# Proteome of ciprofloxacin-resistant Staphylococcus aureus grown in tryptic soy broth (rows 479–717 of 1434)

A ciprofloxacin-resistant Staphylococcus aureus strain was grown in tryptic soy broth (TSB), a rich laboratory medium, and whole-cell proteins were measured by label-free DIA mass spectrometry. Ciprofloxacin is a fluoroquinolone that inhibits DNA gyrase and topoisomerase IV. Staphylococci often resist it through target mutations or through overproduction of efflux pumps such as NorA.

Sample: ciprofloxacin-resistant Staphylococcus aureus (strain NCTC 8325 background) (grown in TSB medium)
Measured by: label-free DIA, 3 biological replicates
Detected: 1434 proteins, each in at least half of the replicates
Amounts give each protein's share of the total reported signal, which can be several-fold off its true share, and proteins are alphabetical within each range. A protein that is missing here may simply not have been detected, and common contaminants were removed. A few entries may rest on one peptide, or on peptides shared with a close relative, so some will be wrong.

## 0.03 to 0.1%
atpB – ATP synthase subunit a [Q2G2F4]
clfB – Clumping factor B [Q2FUY2]
cpfC – Coproporphyrin III ferrochelatase [Q2FXA4]
fapR – Transcription factor FapR [Q2FZ56]
femB – Aminoacyltransferase FemB [Q2FYR1]
fmt – Methionyl-tRNA formyltransferase [Q2FZ68]
gatC – Aspartyl/glutamyl-tRNA(Asn/Gln) amidotransferase subunit C [Q2FWY8]
hchA – Protein/nucleic acid deglycase HchA [Q2G0M7]
hemB – Delta-aminolevulinic acid dehydratase [Q2FXR3]
hemE – Uroporphyrinogen decarboxylase [Q2FXA3]
hprK – HPr kinase/phosphorylase [Q2G045]
lgt – Phosphatidylglycerol--prolipoprotein diacylglyceryl transferase [Q2G044]
ligA – DNA ligase [Q2G1Y0]
mecA – Adapter protein MecA [Q2G1U5]
mntH – Divalent metal cation transporter MntH [Q2G2G3]
murB – UDP-N-acetylenolpyruvoylglucosamine reductase [Q2G069]
murF – UDP-N-acetylmuramoyl-tripeptide--D-alanyl-D-alanine ligase [Q2FWH4]
nrdR – Transcriptional repressor NrdR [Q2FXP3]
nusB – Transcription antitermination protein NusB [Q2FY45]
oatA – O-acetyltransferase OatA [Q2FV54]
obg – GTPase Obg [Q2FXT1]
pdp – Pyrimidine-nucleoside phosphorylase [Q2FWC1]
polA – DNA polymerase I [Q2FXN9]
pth – Peptidyl-tRNA hydrolase [Q2G0R9]
ptpA – Low molecular weight protein-tyrosine-phosphatase PtpA [Q2FX12]
purA – Adenylosuccinate synthetase [Q2G1S3]
rny – Ribonuclease Y [Q2FZ08]
SAOUHSC_00088 – NAD-dependent epimerase/dehydratase domain-containing protein [Q2G289]
SAOUHSC_00153 – Alpha-keto-acid decarboxylase [Q2G1H0]
SAOUHSC_00337 – Cyclase family protein [Q2G123]
SAOUHSC_00345 – Cytosolic protein [Q2G116]
SAOUHSC_00356 – PepSY domain-containing protein [Q2G105]
SAOUHSC_00369 – DNA-binding protein [Q2G0Z2]
SAOUHSC_00437 – Uncharacterized protein [Q2G0U0]
SAOUHSC_00489 – Dihydropteroate synthase [Q2G0Q7]
SAOUHSC_00490 – 7,8-dihydroneopterin aldolase [Q2G0Q6]
SAOUHSC_00532 – Putative pyridoxal phosphate-dependent acyltransferase [Q2G0M8]
SAOUHSC_00538 – Haloacid dehalogenase-like hydrolase, putative [Q2G0M2]
SAOUHSC_00542 – Cof-type HAD-IIB family hydrolase [Q2G0L8]
SAOUHSC_00553 – 3-hexulose-6-phosphate synthase [Q2G0K7]
SAOUHSC_00578 – diphosphomevalonate decarboxylase [Q2G0I7]
SAOUHSC_00648 – NupC/NupG family nucleoside CNT transporter [Q2G2E4]
SAOUHSC_00652 – Iron compound ABC transporter, ATP-binding protein [Q2G1Z3]
SAOUHSC_00678 – DUF402 domain-containing protein [Q2G0C7]
SAOUHSC_00833 – Nitroreductase domain-containing protein [Q2G001]
SAOUHSC_00850 – NIF system FeS cluster assembly NifU N-terminal domain-containing protein [Q2FZY4]
SAOUHSC_00951 – Putative phosphoesterase SAOUHSC_00951 [Q2FZP9]
SAOUHSC_01031 – Cytochrome d ubiquinol oxidase, subunit I, putative [Q2FZH3]
SAOUHSC_01239 – Zinc metalloprotease [Q2G1Z5]
SAOUHSC_01267 – 2-oxoacid:ferredoxin oxidoreductase subunit beta [Q2FZ04]
SAOUHSC_01349 – Uncharacterized protein SAOUHSC_01349 [Q2FYS7]
SAOUHSC_01365 – Uncharacterized protein [Q2FYS0]
SAOUHSC_01434 – Dihydrofolate reductase [Q2FYK6]
SAOUHSC_01438 – Scaffold protein Nfu/NifU N-terminal domain-containing protein [Q2FYK2]
SAOUHSC_01440 – Probable queuosine precursor transporter [Q2FYK0]
SAOUHSC_01467 – Penicillin-binding protein 2 [Q2FYI0]
SAOUHSC_01486 – Heptaprenyl diphosphate syntase component II, putative [Q2FYG6]
SAOUHSC_01735 – THIF-type NAD/FAD binding fold domain-containing protein [Q2FXU7]
SAOUHSC_01782 – Nudix hydrolase domain-containing protein [Q2FXQ3]
SAOUHSC_01815 – UPF0173 metal-dependent hydrolase SAOUHSC_01815 [Q2FXM0]
SAOUHSC_01859 – UPF0354 protein SAOUHSC_01859 [Q2FXI7]
SAOUHSC_01861 – Glutamyl aminopeptidase [Q2FXI5]
SAOUHSC_01869 – YtxH domain-containing protein [Q2FXH8]
SAOUHSC_01966 – Multidrug ABC transporter ATP-binding protein [Q2G2F2]
SAOUHSC_02091 – HotDog ACOT-type domain-containing protein [Q2FX15]
SAOUHSC_02121 – CamS family sex pheromone protein [Q2FWY6]
SAOUHSC_02131 – UPF0316 protein SAOUHSC_02131 [Q2G2R9]
SAOUHSC_02241 – Uncharacterized leukocidin-like protein 1 [Q2FWP0]
SAOUHSC_02258 – Nitroreductase domain-containing protein [Q2FWN0]
SAOUHSC_02447 – Enoyl reductase (ER) domain-containing protein [Q2G2D7]
SAOUHSC_02719 – ABC transporter ATP-binding protein [Q2FVJ1]
SAOUHSC_02724 – Uncharacterized protein [Q2FVI6]
SAOUHSC_02737 – Epimerase/dehydratase, putative [Q2FVH5]
SAOUHSC_03022 – UPF0312 protein SAOUHSC_03022 [Q2FUS9]
sarZ – HTH-type transcriptional regulator SarZ [Q2FVN3]
smpB – SsrA-binding protein [Q2G023]
spx – Global transcriptional regulator Spx [Q2G1U6]
srrA – Transcriptional regulatory protein SrrA [Q2FY79]
tsaD – tRNA N6-adenosine threonylcarbamoyltransferase [Q2FWL2]
udk – Uridine kinase [Q2FXW6]
walR – Transcriptional regulatory protein WalR [Q2G2U6]

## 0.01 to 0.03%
argR – Arginine repressor [Q2FY49]
aroD – 3-dehydroquinate dehydratase [Q2G002]
atl – Bifunctional autolysin [Q2FZK7]
carA – Carbamoyl phosphate synthase small chain [Q2FZ73]
clfA – Clumping factor A [Q2G015]
clpB – Chaperone protein ClpB [Q2FZS8]
crtP – 4,4'-diaponeurosporene oxygenase [Q2FV57]
cshB – DEAD-box ATP-dependent RNA helicase CshB [Q2FY15]
dnaA – Chromosomal replication initiator protein DnaA [Q2G2H5]
dnaJ – Chaperone protein DnaJ [Q2FXZ3]
ebpS – Elastin-binding protein EbpS [Q2FYF1]
engB – Probable GTP-binding protein EngB [Q2FXQ8]
era – GTPase Era [Q2FY06]
fbp – Fructose-1,6-bisphosphatase class 3 [Q2FVB2]
femX – Lipid II:glycine glycyltransferase [Q2FVZ4]
fni – Isopentenyl-diphosphate delta-isomerase [Q2FVR9]
fumC – Fumarate hydratase class II [Q2FX94]
gatD – Lipid II isoglutaminyl synthase (glutamine-hydrolyzing) subunit GatD [Q2FX00]
groES – Co-chaperonin GroES [Q2FWN3]
gtaB – UTP--glucose-1-phosphate uridylyltransferase [Q2G1T6]
hemL2 – Glutamate-1-semialdehyde 2,1-aminomutase 2 [Q2G283]
isaA – Probable transglycosylase IsaA [Q2FV52]
isdB – Iron-regulated surface determinant protein B [Q2FZF0]
isdC – Iron-regulated surface determinant protein C [Q8KQR1]
lipM – Octanoyltransferase LipM [Q2FY37]
lspA – Lipoprotein signal peptidase [Q2FZ79]
ltaS – Lipoteichoic acid synthase [Q2G093]
luxS – S-ribosylhomocysteine lyase [Q2FWC3]
lysA – Diaminopimelate decarboxylase [Q2FYN4]
lytN – Probable cell wall hydrolase LytN [Q9ZNI1]
map – Methionine aminopeptidase [Q2FX05]
mgt – Monofunctional glycosyltransferase [Q93Q23]
mnmA – tRNA-specific 2-thiouridylase MnmA [Q2FXV6]
mnmE – tRNA modification GTPase MnmE [Q2FUQ2]
msrR – Regulatory protein MsrR [Q7BHL7]
nadK – NAD kinase [Q2G1Z9]
ndk – Nucleoside diphosphate kinase [Q2FYG7]
odhB – Dihydrolipoyllysine-residue succinyltransferase component of 2-oxoglutarate dehydrogenase complex [Q2FYM2]
parC – DNA topoisomerase 4 subunit A [Q2FYS4]
parE – DNA topoisomerase 4 subunit B [Q2FYS5]
prfB – Peptide chain release factor 2 [Q2G052]
ptsG – PTS system glucose-specific EIICBA component [Q2G1G8]
ribBA – Riboflavin biosynthesis protein RibBA [Q2FXG1]
rlmN – Probable dual-specificity RNA methyltransferase RlmN [Q2FZ66]
rpiA – Ribose-5-phosphate isomerase A [Q2FVT0]
rsbV – Anti-sigma-B factor antagonist [P60070]
rsmH – Ribosomal RNA small subunit methyltransferase H [P60393]
rsmI – Ribosomal RNA small subunit methyltransferase I [Q2G1S1]
SAOUHSC_00003 – Uncharacterized protein [Q2G276]
SAOUHSC_00067 – L-lactate permease [Q2G1N9]
SAOUHSC_00146 – DUF1440 domain-containing protein [Q2G1H7]
SAOUHSC_00200 – Membrane protein, putative [Q2G1C5]
SAOUHSC_00244 – Uncharacterized protein [Q2G1A1]
SAOUHSC_00253 – Uncharacterized protein [Q2G193]
SAOUHSC_00397 – site-specific DNA-methyltransferase (adenine-specific) [Q2G0X6]
SAOUHSC_00421 – cysteine synthase [Q2G0V4]
SAOUHSC_00428 – Uncharacterized protein [Q2G0U8]
SAOUHSC_00434 – Transcriptional regulator, lysR family, putative [Q2G0U3]
SAOUHSC_00442 – DNA-directed DNA polymerase [Q2G0T5]
SAOUHSC_00467 – Pur operon repressor [Q2G0S7]
SAOUHSC_00510 – Serine acetyltransferase [Q2G2M7]
SAOUHSC_00523 – Methyltransferase small domain-containing protein [Q2G0N7]
SAOUHSC_00535 – Uncharacterized epimerase/dehydratase SAOUHSC_00535 [Q2G0M5]
SAOUHSC_00605 – N-acetyltransferase domain-containing protein [Q2G0G4]
SAOUHSC_00607 – Cytosolic protein [Q2G0G2]
SAOUHSC_00706 – HTH deoR-type domain-containing protein [Q2G240]
SAOUHSC_00800 – DUF2127 domain-containing protein [Q2G027]
SAOUHSC_00802 – Carboxylesterase [Q2G025]
SAOUHSC_00834 – Thioredoxin, putative [Q2G000]
SAOUHSC_00870 – Teichoic acid D-alanyltransferase [Q2FZW5]
SAOUHSC_00879 – Probable cytosol aminopeptidase [Q2FZV6]
SAOUHSC_00927 – Oligopeptide ABC transporter, substrate-binding protein, putative [Q2FZR3]
SAOUHSC_00941 – UPF0738 protein SAOUHSC_00941 [Q2G200]
SAOUHSC_00963 – lipoate--protein ligase [Q2FZN7]
SAOUHSC_00972 – Uncharacterized protein [Q2FZM8]
SAOUHSC_00975 – DoxX family protein [Q2FZM5]
SAOUHSC_00977 – Uncharacterized protein [Q2FZM3]
SAOUHSC_01021 – ABC transporter domain-containing protein [Q2FZI3]
SAOUHSC_01026 – Class I SAM-dependent rRNA methyltransferase [Q2FZH8]
SAOUHSC_01027 – DUF697 domain-containing protein [Q2FZH7]
SAOUHSC_01055 – Inositol monophosphatase family protein, putative [Q2G2G4]
SAOUHSC_01064 – Pyruvate carboxylase [Q2G2C1]
SAOUHSC_01091 – RNA 2-O ribose methyltransferase substrate binding domain-containing protein [Q2FZE0]
SAOUHSC_01107 – dITP/XTP pyrophosphatase [Q2FZC5]
SAOUHSC_01138 – Uncharacterized N-acetyltransferase SAOUHSC_01138 [Q2FZA1]
SAOUHSC_01214 – Ribosome biogenesis GTPase A [Q2FZ39]
SAOUHSC_01244 – YlxR domain-containing protein [Q2G2D1]
SAOUHSC_01255 – Peptidase M16 C-terminal domain-containing protein [Q2FZ16]
SAOUHSC_01256 – Insulinase family protein [Q2FZ15]
SAOUHSC_01265 – TIGR00282 family metallophosphoesterase [Q2FZ06]
SAOUHSC_01266 – 2-oxoacid:acceptor oxidoreductase subunit alpha [Q2FZ05]
SAOUHSC_01282 – Glutathione peroxidase [Q2FYZ0]
SAOUHSC_01310 – Cardiolipin synthase [Q2FYW4]
SAOUHSC_01317 – NERD domain-containing protein [Q2FYV7]
SAOUHSC_01383 – Oligopeptidase F [Q2FYQ2]
SAOUHSC_01425 – N-acetyltransferase domain-containing protein [Q2FYL4]
SAOUHSC_01475 – N-acetyl-alpha-D-glucosaminyl L-malate synthase BshA [Q2G255]
SAOUHSC_01592 – Transcriptional regulator, Fur, putative [Q2FY73]
SAOUHSC_01606 – Peptidase T, putative [Q2FY59]
SAOUHSC_01611 – Dihydrolipoamide acetyltransferase component of pyruvate dehydrogenase complex [Q2FY54]
SAOUHSC_01613 – 2-oxoisovalerate dehydrogenase subunit alpha [Q2FY52]
SAOUHSC_01624 – Biotin carboxyl carrier protein of acetyl-CoA carboxylase [Q2FY42]
SAOUHSC_01627 – Lipoprotein [Q2FY39]
SAOUHSC_01664 – Putative pyruvate, phosphate dikinase regulatory protein [Q2FY10]
SAOUHSC_01665 – CBS domain protein [Q2FY09]
SAOUHSC_01679 – Threonylcarbamoyladenosine tRNA methylthiotransferase MtaB [Q2FXZ6]
SAOUHSC_01692 – ComE operon protein 2 [Q2G2A1]
SAOUHSC_01700 – CP-type G domain-containing protein [Q2FXY0]
SAOUHSC_01717 – U32 family peptidase [Q2FXW4]
SAOUHSC_01720 – Putative pre-16S rRNA nuclease [Q2FXW1]
SAOUHSC_01766 – Dihydrofolate synthase/folylpolyglutamate synthase [Q2FXR9]
SAOUHSC_01787 – Amino acid permease/ SLC12A domain-containing protein [Q2FXP8]
SAOUHSC_01854 – Maebl [Q2G245]
SAOUHSC_01857 – FtsK domain-containing protein [Q2FXI9]
SAOUHSC_01860 – Thioredoxin domain-containing protein [Q2FXI6]
SAOUHSC_01863 – PepSY domain-containing protein [Q2FXI4]
SAOUHSC_01872 – NAD(P)/FAD-dependent oxidoreductase [Q2FXH5]
SAOUHSC_01874 – Rhodanese domain-containing protein [Q2FXH3]
SAOUHSC_01877 – Radical SAM core domain-containing protein [Q2FXH0]
SAOUHSC_01882 – Serine aminopeptidase S33 domain-containing protein [Q2FXG5]
SAOUHSC_01889 – Riboflavin biosynthesis protein RibD [Q2FXF9]
SAOUHSC_01902 – Uncharacterized protein [Q2FXE7]
SAOUHSC_01973 – HD domain-containing protein [Q2G2T1]
SAOUHSC_01975 – Calcineurin-like phosphoesterase domain-containing protein [Q2G2S7]
SAOUHSC_02143 – Uncharacterized protein SAOUHSC_02143 [Q2FWX8]
SAOUHSC_02149 – Uncharacterized protein [Q2FWX2]
SAOUHSC_02151 – Phenol-soluble modulin export ABC transporter permease subunit PmtD [Q2FWX0]
SAOUHSC_02259 – CN hydrolase domain-containing protein [Q2FWM9]
SAOUHSC_02319 – Rod shape-determining protein RodA [Q2FWH2]
SAOUHSC_02370 – N-acetyltransferase domain-containing protein [Q2FWC9]
SAOUHSC_02382 – DUF393 domain-containing protein [Q2FWB6]
SAOUHSC_02383 – EVE domain-containing protein [Q2FWB5]
SAOUHSC_02390 – Lytic regulatory protein, putative [Q2FWA8]
SAOUHSC_02423 – Probable uridylyltransferase SAOUHSC_02423 [Q2FW81]
SAOUHSC_02442 – DUF2273 domain-containing protein [Q2FW65]
SAOUHSC_02448 – Alpha/beta hydrolase [Q2G2D6]
SAOUHSC_02525 – Efflux RND transporter permease subunit [Q2FVZ5]
SAOUHSC_02540 – Molybdopterin synthase catalytic subunit [Q2FVY2]
SAOUHSC_02542 – Molybdopterin molybdenumtransferase [Q2FVY0]
SAOUHSC_02555 – Acyl-CoA dehydrogenase C-terminal domain-containing protein [Q2FVW8]
SAOUHSC_02600 – Activator of Hsp90 ATPase homologue 1/2-like C-terminal domain-containing protein [Q2FVU2]
SAOUHSC_02648 – L-lactate permease [Q2FVQ4]
SAOUHSC_02650 – Uncharacterized lipoprotein SAOUHSC_02650 [Q2FVQ2]
SAOUHSC_02667 – Cation:dicarboxylase symporter family transporter [Q2FVN5]
SAOUHSC_02668 – DUF3139 domain-containing protein [Q2FVN4]
SAOUHSC_02687 – Formate/nitrite transporter, putative [Q2G1V0]
SAOUHSC_02739 – 2-dehydropantoate 2-reductase [Q2FVH3]
SAOUHSC_02755 – Uncharacterized protein [Q2FVF9]
SAOUHSC_02811 – RelA/SpoT domain-containing protein [Q2G2L7]
SAOUHSC_02815 – Major facilitator superfamily (MFS) profile domain-containing protein [Q2FVB9]
SAOUHSC_02844 – Alpha/beta hydrolase fold-3 domain-containing protein [Q2FV90]
SAOUHSC_02859 – 3-hydroxy-3-methylglutaryl coenzyme A reductase [Q2FV77]
SAOUHSC_02920 – 2-dehydropantoate 2-reductase [Q2FV20]
tarA – N-acetylglucosaminyldiphosphoundecaprenol N-acetyl-beta-D-mannosaminyltransferase [Q2G2L3]
thiI – Probable tRNA sulfurtransferase [Q2FXL1]
topA – DNA topoisomerase 1 [Q2FZ32]
truA – tRNA pseudouridine synthase A [Q2FW37]
yqeK – Bis(5'-nucleosyl)-tetraphosphatase, symmetrical [Q2G297]